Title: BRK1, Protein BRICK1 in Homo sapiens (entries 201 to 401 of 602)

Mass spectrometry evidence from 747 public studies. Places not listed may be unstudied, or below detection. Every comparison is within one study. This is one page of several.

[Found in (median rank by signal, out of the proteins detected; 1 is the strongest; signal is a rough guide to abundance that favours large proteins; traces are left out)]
  pluripotent stem cell-derived neurons | rank 1900 of 4100 (1 study)
  amnion | rank 1400 of 2100 (1 study)
  glioblastoma cells | rank 2500 of 6800 (4 studies, 1300 to 2700)
  tonsil | rank 2100 of 5000 (1 study)
  luminal progenitor cells | rank 2300 of 5800 (1 study)
  bone marrow mesenchymal progenitor cells | rank 1800 of 3500 (1 study)
  MAST109 cells | rank 2800 of 8700 (1 study)
  MOLM-13 cells | rank 2600 of 7600 (2 studies, 2500 to 2800)
  RD cells | rank 2700 of 7700 (2 studies, 1800 to 3500)
  stem cell-derived islets | rank 2100 of 4700 (1 study)
  hTERT RPE-1 cells | rank 2600 of 7100 (3 studies, 1600 to 3700)
  metastatic tumor | rank 1400 of 2100 (1 study)
  hESC-derived organoids | rank 2600 of 7200 (1 study)
  left ventricle | rank 2300 of 5600 (4 studies, 1700 to 3900)
  colorectal cancer organoids | rank 2400 of 6300 (2 studies, 1800 to 3100)
  MCF7 and T47D cells | rank 2600 of 7400 (1 study)
  GAMG cells | rank 2600 of 7000 (2 studies, 2300 to 2900)
  DLD-1 cells | rank 2500 of 6600 (5 studies, 1900 to 4000)
  pancreatic tumor | rank 2800 of 8200 (2 studies, 2200 to 3400)
  1BR3-hTERT cells | rank 2600 of 7400 (1 study)
  iPSC-derived midbrain progenitor cells | rank 2500 of 6700 (1 study)
  brain microvascular endothelial cells | rank 2200 of 4900 (5 studies, 1400 to 2700)
  iPSC-derived cardiac cells | rank 2600 of 6800 (1 study)
  PANC-1 cells | rank 2600 of 6800 (4 studies, 950 to 3100)
  intestinal epithelial cell monolayers | rank 2300 of 5500 (1 study)
  NCI-H1650 cells | rank 1800 of 3300 (1 study)
  Caki-1 cells | rank 1800 of 3400 (1 study)
  iPSC-derived neural cells | rank 2900 of 8300 (1 study)
  iPSC-derived myoblasts | rank 2400 of 5700 (1 study)
  pancreatic duct-like organoids | rank 2300 of 5200 (2 studies, 2200 to 2300)
  right atrium | rank 2300 of 5200 (2 studies, 1700 to 2900)
  temporal cortex | rank 2300 of 5300 (1 study)
  cortical organoids | rank 2400 of 5500 (2 studies, 2000 to 2700)
  CD4+CCR6+ T cells | rank 2300 of 5000 (1 study)
  SH-SY5Y cells | rank 2800 of 7500 (11 studies, middle half 2200 to 3300)
  carotid atherosclerotic plaque | rank 2200 of 4400 (1 study)
  SD-1 cells | rank 2400 of 5700 (1 study)
  soleus muscle | rank 2500 of 5800 (1 study)
  SK-OV-3 cells | rank 2000 of 3900 (5 studies, 1100 to 2400)
  CD3+ T cells | rank 1800 of 3100 (1 study)
  urinary bladder | rank 2200 of 4600 (1 study)
  colon | rank 2200 of 4400 (4 studies, 1600 to 2500)
  jejunal enterocytes | rank 2600 of 6200 (1 study)
  OCI-AML3 cells | rank 2400 of 5200 (2 studies, 1900 to 2800)
  thymus | rank 1800 of 3100 (1 study)
  kidney organoids | rank 1900 of 3500 (1 study)
  skin fibroblasts | rank 2100 of 4100 (4 studies, 1200 to 2500)
  KGN cells | rank 2100 of 4100 (3 studies, 1800 to 2400)
  SK-N-BE(2) cells | rank 2700 of 6600 (2 studies, 1700 to 3700)
  activated CD4+ T cells | rank 1900 of 3400 (1 study)
  OKF6/TERT1 cells | rank 2100 of 4100 (1 study)
  MV4-11 cells | rank 2700 of 6700 (4 studies, 1600 to 3600)
  ME-1 cells | rank 2500 of 5800 (1 study)
  Ramos cells | rank 2700 of 6700 (2 studies, 2700 to 2800)
  U251 cells | rank 2700 of 6600 (2 studies, 2600 to 2800)
  MDA-MB-231 cells | rank 2600 of 6200 (17 studies, middle half 2300 to 2900)
  Flp-In 293 cells | rank 2900 of 7700 (1 study)
  Ewing sarcoma cells | rank 2900 of 7300 (1 study)
  PeTa cells | rank 2000 of 3700 (1 study)
  OMM2.5 cells | rank 2000 of 3400 (1 study)
  HEK293 cells | rank 2800 of 6800 (25 studies, middle half 2000 to 3700)
  HEK293 Flp-In cells | rank 3100 of 8400 (1 study)
  NCI-H660 cells | rank 3300 of 9500 (1 study)
  HCC1937 cells | rank 2200 of 4100 (1 study)
  HEK293T cells | rank 2700 of 6400 (22 studies, middle half 2300 to 3500)
  MelJuSo cells | rank 2800 of 6700 (1 study)
  SW480 cells | rank 2900 of 7200 (6 studies, 1700 to 3700)
  HepG2 cells | rank 2900 of 7300 (10 studies, middle half 2600 to 3500)
  Merkel cell carcinoma xenograft tumor (Homo sapiens with Mus musculus) | rank 3500 of 11000 (1 study)
  A549-ACE2 cells (Homo sapiens with Severe acute respiratory syndrome coronavirus 2) | rank 2500 of 5400 (2 studies, 2000 to 3000)
  gingival fibroblasts (Homo sapiens with Human alphaherpesvirus 1) | rank 2500 of 5200 (1 study)
  conventional CD4+ T cells | rank 1900 of 3000 (1 study)
  U937 cells | rank 2500 of 5400 (6 studies, 1500 to 2700)
  HFFF-TERT fibroblasts (Homo sapiens with human cytomegalovirus) | rank 2600 of 5800 (1 study)
  HEL92.1.7 cells | rank 2600 of 5800 (1 study)
  regulatory T cells | rank 1900 of 3100 (1 study)
  NALM-6 cells | rank 3100 of 8100 (1 study)
  N/TERT keratinocytes | rank 2400 of 4700 (1 study)
  LNCaP cells | rank 3000 of 7600 (2 studies, 2900 to 3100)
  MDA-MB-231-LM2 cells | rank 2600 of 5600 (1 study)
  iPSC-derived cardiomyocytes | rank 2700 of 6200 (5 studies, 1700 to 3300)
  K562 cells | rank 2700 of 5900 (16 studies, middle half 2300 to 3200)
  CCRF-CEM cells | rank 2100 of 3600 (1 study)
  embryonic stem cells | rank 3100 of 8100 (4 studies, 1800 to 4700)
  EOL-1 cells | rank 2700 of 5900 (1 study)
  HUVEC-CS cells | rank 2700 of 5900 (1 study)
  AsPC-1 cells | rank 2900 of 6700 (1 study)
  HSB-2 cells | rank 2000 of 3300 (1 study)
  MRC-5 cells (Homo sapiens with Simian adenovirus Y25 with Severe acute respiratory syndrome coronavirus 2) | rank 2700 of 5900 (1 study)
  RKO cells | rank 2700 of 5900 (3 studies, 1700 to 3800)
  PLB-985 cells | rank 2700 of 5900 (1 study)
  HCT116 cells | rank 2700 of 6000 (22 studies, middle half 2500 to 3400)
  iPSC-derived astrocytes (Homo sapiens with JC polyomavirus) | rank 3100 of 7600 (1 study)
  hepatic progenitor cells | rank 2000 of 3400 (1 study)
  acute myeloid leukemia cells | rank 2300 of 4300 (1 study)
  Huh7 cells (Homo sapiens with Severe acute respiratory syndrome coronavirus 2) | rank 2300 of 4200 (1 study)
  LM3 cells | rank 2600 of 5300 (1 study)
  OCI-AML2 cells | rank 2600 of 5200 (2 studies, 2100 to 3000)
  fibroblasts | rank 3100 of 7500 (2 studies, 3000 to 3100)
  OCI-Ly1 cells | rank 3200 of 7900 (1 study)
  A549-ACE2 cells | rank 2600 of 5400 (2 studies, 2300 to 2900)
  cancer cell lines | rank 3000 of 6900 (2 studies, 2000 to 3900)
  naive T cells | rank 2600 of 5400 (1 study)
  HaCaT cells (Homo sapiens with Human alphaherpesvirus 1) | rank 2700 of 5800 (1 study)
  BE(2)-C cells | rank 2100 of 3500 (1 study)
  MM.1S cells | rank 2700 of 5600 (8 studies, middle half 2200 to 3300)
  ALL-SIL cells | rank 2100 of 3300 (1 study)
  adipose tissue mast cells | rank 2000 of 3000 (1 study)
  RPTEC/TERT1 cells | rank 2300 of 4000 (1 study)
  LOUCY cells | rank 2200 of 3600 (1 study)
  T-ALL cells | rank 2500 of 4800 (2 studies, 1400 to 3600)
  limbal epithelial stem cells | rank 2300 of 4100 (1 study)
  memory T cells | rank 2700 of 5500 (1 study)
  skeletal muscle myotubes | rank 2100 of 3400 (2 studies, 2100 to 2200)
  fibroblasts (Homo sapiens with Murine respirovirus) | rank 3100 of 7300 (1 study)
  MRC-5 cells | rank 2800 of 5900 (1 study)
  CD34+ hematopoietic stem/progenitor cells | rank 3000 of 7000 (1 study)
  low-density neutrophils | rank 2100 of 3200 (1 study)
  ovarian tumor | rank 3100 of 7300 (3 studies, 3000 to 3500)
  AC16 cells (Homo sapiens with Severe acute respiratory syndrome coronavirus 2) | rank 2400 of 4400 (1 study)
  Caco-2 cells (Homo sapiens with Severe acute respiratory syndrome coronavirus 2) | rank 2600 of 5100 (2 studies, 1700 to 3600)
  aortic smooth muscle cells | rank 2700 of 5300 (1 study)
  HK-2 cells (Homo sapiens with Severe acute respiratory syndrome coronavirus 2) | rank 2400 of 4300 (1 study)
  NCI-H2030 cells | rank 2600 of 5000 (1 study)
  OCI-AML5 cells | rank 2800 of 5900 (1 study)
  enteroids | rank 2900 of 6300 (1 study)
  glioma stem cells | rank 3400 of 8500 (2 studies, 1900 to 4900)
  kidney | rank 2000 of 2900 (1 study)
  SKOV3-IP1 cells | rank 2900 of 6300 (1 study)
  low-grade serous ovarian carcinoma cell lines | rank 2700 of 5500 (1 study)
  HFFF2 cells | rank 3000 of 6700 (1 study)
  Kasumi-1 cells | rank 2500 of 4500 (3 studies, 2400 to 2800)
  KURAMOCHI cells | rank 2700 of 5100 (1 study)
  PEER cells | rank 2200 of 3400 (1 study)
  occipital artery | rank 2400 of 4200 (1 study)
  A549 cells (Homo sapiens with Influenza A virus) | rank 3500 of 8600 (3 studies, 2800 to 4400)
  pelvis bone marrow | rank 2800 of 5500 (1 study)
  T47D cells | rank 2900 of 5700 (4 studies, 1500 to 4000)
  Ewing sarcoma xenograft tumors (Homo sapiens with Mus musculus) | rank 2800 of 5600 (1 study)
  umbilical vein endothelial cells | rank 2900 of 5900 (3 studies, 2700 to 3400)
  HPAC cells | rank 3000 of 6100 (1 study)
  SET-2 cells | rank 2900 of 5900 (1 study)
  LNCaP AI cells | rank 3100 of 6700 (1 study)
  HAP1 cells | rank 3100 of 6700 (6 studies, 1700 to 3800)
  BxPC-3 cells | rank 2200 of 3400 (1 study)
  A549 cells | rank 3000 of 6300 (16 studies, middle half 2400 to 3300)
  MEG-01 cells | rank 3200 of 7300 (2 studies, 2300 to 4100)
  vertebra bone marrow | rank 2800 of 5400 (1 study)
  SIG-M5 cells | rank 2900 of 5800 (1 study)
  OVCAR-8 cells | rank 3000 of 6000 (1 study)
  KG-1 cells | rank 3000 of 6000 (1 study)
  internal thoracic artery endothelial cells | rank 2100 of 3000 (1 study)
  A2780 cells | rank 3300 of 7300 (3 studies, 2200 to 3400)
  PEO1 cells | rank 3000 of 6300 (1 study)
  JeKo-1 cells | rank 2900 of 5500 (1 study)
  ChiPS4 cells | rank 2400 of 3900 (1 study)
  SK-N-SH cells (Homo sapiens with Japanese encephalitis virus) | rank 2200 of 3200 (1 study)
  LM2 cells | rank 3200 of 7100 (1 study)
  craniopharyngioma | rank 2300 of 3600 (1 study)
  paraganglioma | rank 2300 of 3500 (1 study)
  OVCAR-3 cells | rank 3600 of 8700 (2 studies, 3200 to 4000)
  KG-1a cells | rank 3000 of 6000 (1 study)
  A-498 cells | rank 3300 of 7400 (1 study)
  colorectal tumor | rank 2800 of 5100 (4 studies, 1600 to 4100)
  PSN1 cells | rank 3700 of 8900 (1 study)
  coronary artery smooth muscle cells | rank 2400 of 3800 (1 study)
  Mono-Mac-6 cells | rank 3000 of 6000 (1 study)
  THP-1 cells | rank 2700 of 4800 (6 studies, 1900 to 3100)
  colon mucosa | rank 2500 of 4200 (1 study)
  iPSC-derived cardiomyocyte differentiation culture | rank 2600 of 4400 (1 study)
  N/TERT-1 keratinocytes | rank 3200 of 6900 (1 study)
  thyroid gland | rank 2500 of 4100 (2 studies, 2300 to 2700)
  Huh7 cells | rank 3500 of 7800 (6 studies, 690 to 5000)
  KARPAS-45 cells | rank 2300 of 3400 (1 study)
  glioblastoma stem cells | rank 2300 of 3400 (1 study)
  iPSC-derived podocytes | rank 2300 of 3400 (1 study)
  EGI-1 cells | rank 3000 of 5800 (1 study)
  KM12 cells | rank 3300 of 6700 (1 study)
  trophoblast stem cells | rank 2900 of 5200 (2 studies, 2200 to 3600)
  temporal lobe | rank 2400 of 3800 (1 study)
  ileum | rank 2400 of 3500 (1 study)
  A549 cells (Homo sapiens with Simian adenovirus Y25 with Severe acute respiratory syndrome coronavirus 2) | rank 3200 of 6400 (1 study)
  MCF10A cells | rank 3300 of 6800 (4 studies, 3000 to 3900)
  pheochromocytoma cells | rank 2400 of 3600 (1 study)
  exocrine pancreas | rank 3100 of 5800 (2 studies, 2500 to 3700)
  CaOV3 cells | rank 2900 of 5000 (1 study)
  MM6 cells | rank 3100 of 5900 (1 study)
  pancreatic neuroendocrine neoplasm | rank 3400 of 7000 (1 study)
  colorectal adenoma | rank 2900 of 5200 (2 studies, 2600 to 3200)
  EA.hy926 cells | rank 3600 of 7900 (2 studies, 1600 to 5600)
  A375 cells | rank 3200 of 6200 (8 studies, middle half 3000 to 3400)
  UT-7 cells | rank 3100 of 5900 (1 study)
  pleura | rank 3100 of 5500 (1 study)
  endothelial cells | rank 2700 of 4300 (1 study)
  SW620 cells | rank 3700 of 7900 (1 study)
  HFFF2 cells (Homo sapiens with Human betaherpesvirus 5) | rank 3400 of 6800 (1 study)
  BT-20 cells | rank 3200 of 6000 (2 studies, 2400 to 4000)
  IMR-90 cells | rank 3600 of 7500 (1 study)
  A673 cells | rank 3300 of 6300 (1 study)
  embryoid bodies | rank 2800 of 4700 (1 study)
  urothelial tumor cells | rank 2500 of 3700 (1 study)